== DEAD-box ATP-dependent RNA helicase RhpA (ZMO1214), Zymomonas mobilis ==

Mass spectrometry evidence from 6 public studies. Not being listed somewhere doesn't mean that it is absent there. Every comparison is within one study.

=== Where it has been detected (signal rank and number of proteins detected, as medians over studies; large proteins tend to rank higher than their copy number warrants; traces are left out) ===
cultured cells; rank 420 of 1500 (6 studies, 390 to 580)

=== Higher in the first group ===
extracellular fraction (culture supernatant) of Zymomonas mobilis ZM4 expressing Caulobacter crescentus glycosyl hydrolase GH3 | cellobiose-adapted growth vs glucose growth | 1.7x (n=3)
extracellular fraction (culture supernatant) of Zymomonas mobilis ZM4 expressing Caulobacter crescentus glycosyl hydrolase GH3 | sucrose-adapted growth vs glucose growth | 2.9x (n=3)